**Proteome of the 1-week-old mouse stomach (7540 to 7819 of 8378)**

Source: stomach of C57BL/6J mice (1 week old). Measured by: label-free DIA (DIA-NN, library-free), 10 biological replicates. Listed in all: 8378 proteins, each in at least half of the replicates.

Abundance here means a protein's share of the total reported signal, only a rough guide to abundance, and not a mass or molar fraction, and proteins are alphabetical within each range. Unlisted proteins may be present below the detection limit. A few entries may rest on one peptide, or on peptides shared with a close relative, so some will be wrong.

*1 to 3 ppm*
- 9330159F19Rik
- A630001G21Rik
- Aagab
- Abca1
- Abl1
- Adamts2
- Adgrl1
- Adhfe1
- Aff4
- Alox8
- Amotl1
- Ankh
- Ap1ar
- Ap3b2
- Ap4b1
- Ap5z1
- Apba1
- Apc
- Arhgap45
- Armcx2
- Atad2
- Atat1
- Atf2
- Atm
- Atp13a3
- Atp9b
- Atrn
- Banp
- Bcl9
- Bicc1
- Bmpr2
- Bnip3
- Bnipl
- Bri3
- Btbd1
- Calca
- Camlg
- Cblb
- Cby1
- Ccdc85c
- Ccdc91
- Ccna2
- Cd1d1
- Cdk14
- Celsr2
- Cep55
- Cep68
- Chek1
- Chpf2
- Cir1
- Ciz1
- Cldn7
- Cnksr3
- Cpxm1
- Cwf19l2
- Cyld
- Dapp1
- Dbh
- Dcaf6
- Ddx59
- Dennd5b
- Dgkq
- Dhx37
- Dmac1
- Dnajc6
- Dsg1a
- Dstyk
- Dync2i2
- Ebf3
- Eepd1
- Ell
- Elovl6
- Epg5
- Ess2
- Evi5
- Exoc6
- Fam76a
- Fbxo42
- Fcgr1
- Fgd5
- Fgr
- Ganc
- Gata6
- Gckr
- Gemin2
- Glcci1
- Gm43218
- Gm50478
- Gnb5
- Gpr155
- Gtpbp3
- Haus7
- Hdac8
- Hif1an
- Hmbox1
- Hpgds
- Hycc1
- Idnk
- Ifi211
- Ift20
- Ift70b
- Ift81
- Inpp5k
- Ints15
- Iqgap3
- Irf5
- Itgal
- Jmjd7
- Jmjd8
- Josd2
- Kdelr2
- Kdm5b
- Kif15
- Kif1a
- Kri1
- Krit1
- Lbp
- Lipt1
- Lpin3
- Lpxn
- Lrrc14
- Lrrc41
- Lrrc75a
- Lrrn4
- Lrsam1
- LRWD1
- Lyrm7
- Maco1
- Mamdc2
- Map4k1
- Map4k3
- Mapk8ip3
- Mast4
- Mcrip2
- Mea1
- Mecom
- Med24
- Med6
- Mettl21A
- Mfsd3
- Mgat4a
- Micu3
- Mlh1
- Mlkl
- Mllt3
- Mrgprf
- Mthfsl
- Muc19
- Myo1f
- Myzap
- Ncaph2
- Ncf1
- Nfat5
- Nfrkb
- Nfya
- Nnmt
- Noa1
- Nom1
- Nr2c2ap
- Nr2f1
- Nsd1
- Nudt17
- Osbpl10
- P2rx7
- P33monox
- Parp10
- Pcnx3
- Pde4c
- Pex11g
- Phf8
- Pikfyve
- Pinlyp
- Plcl2
- Plek
- Plekhb2
- Plekhg3
- Plxna3
- Pole
- Polr1f
- Ppp1r37
- Ppp4r3b
- Prkch
- Prmt7
- Proc
- Proser2
- Prune2
- Psen2
- Ptp4a3
- Ptpn3
- Ptprn
- Pyroxd2
- Q5XFZ0 UPF0711 protein C18orf21 homolog
- Q922M7 Ashwin
- Q9CWU4 UPF0690 protein C1orf52 homolog
- Rab19
- Rab28
- Rab3c
- Rab40c
- Ralgps2
- Rapgefl1
- Rassf6
- Rbl1
- Rbm34
- Rgl2
- Rit1
- Rnf121
- Rnf13
- Rogdi
- Rpf1
- Rps6kc1
- Rpusd2
- Rrp8
- Rsbn1
- Rsbn1l
- Rundc1
- Sash3
- Scaper
- Sdk2
- Sema4d
- Setd2
- Sgtb
- Slc25a31
- Slc2a13
- Slc39a1
- Slc41a3
- Slc43a2
- Slc9a4
- Slco3a1
- Snx29
- Spindoc
- Sprtn
- Ssna1
- Stap2
- Stx2
- Suds3
- Tacc3
- Tas2r123
- Tbc1d20
- Tbc1d7
- Tcaf1
- Telo2
- Tent5a
- Tep1
- Tinf2
- Tmem100
- Tmem192
- Tmem220
- Tmem231
- Tmem45a
- Tor4a
- Traj38
- Tsc1
- Ttc21b
- Ttc3
- Ttc33
- Ttc7a
- Tysnd1
- Ube2l6
- Ugcg
- Uggt2
- Ulk1
- Upk1b
- Urb1
- Usp40
- Usp54
- Utp11
- Vasn
- Wdcp
- Wdfy2
- Wdr20
- Zbtb21
- Zfp120
- Zgpat
- Znf219
- Znf318
- Znf385a
- Znf668
- Znf787
- Znf800
- Zyg11b